## DMBT1 – Deleted in malignant brain tumors 1, Canis lupus

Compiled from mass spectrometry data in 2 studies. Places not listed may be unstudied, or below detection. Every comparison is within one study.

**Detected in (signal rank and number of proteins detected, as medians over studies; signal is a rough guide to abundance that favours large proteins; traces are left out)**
  mammary tumor; rank 600 of 2000 (1 study)

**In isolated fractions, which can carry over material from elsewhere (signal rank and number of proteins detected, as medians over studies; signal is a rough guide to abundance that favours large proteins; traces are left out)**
  distal colon, mucus; rank 15 of 3600 (1 study)
  cecum, mucus; rank 28 of 2700 (1 study)
  proximal colon, mucus; rank 88 of 3200 (1 study)
  ileum, mucus; rank 420 of 3100 (1 study)
  duodenum, mucus; rank 550 of 3300 (1 study)
  jejunum, mucus; rank 1000 of 3500 (1 study)

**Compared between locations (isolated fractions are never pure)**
  proximal colon vs jejunum [gastrointestinal mucus from dogs]: 40x higher (n=2)